Title: Gallus gallus TOR1AIP1, Uncharacterized protein [A0A1D5PN56]

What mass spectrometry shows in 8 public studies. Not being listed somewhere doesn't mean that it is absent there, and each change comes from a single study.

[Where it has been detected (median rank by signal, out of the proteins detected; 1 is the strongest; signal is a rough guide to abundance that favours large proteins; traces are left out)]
- liver [rank 1600 of 5300 (1 study)]
- embryonic fibroblasts [rank 1300 of 2300 (1 study)]
- DT40 cells [rank 2000 of 5100 (2 studies, 1300 to 2700)]
- chondrogenic micromass culture [rank 2200 of 5900 (1 study)]
- midbrain [rank 2400 of 5800 (1 study)]
- bursa of Fabricius (Gallus gallus with Reticuloendotheliosis virus) [rank 2500 of 5600 (1 study)]

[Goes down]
- day 6 vs day 1 of chondrogenic culture, in chondrogenic micromass cultures from chicken embryonic limb bud chondroprogenitor cells: 1.5x (n=3)

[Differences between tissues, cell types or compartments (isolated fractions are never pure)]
- migrasomes (collagen) vs cell body, in Gallus gallus embryo cells: 5.2x higher (n=3)
- migrasomes (trypsin) vs cell body, in Gallus gallus embryo cells: 4.5x higher (n=2)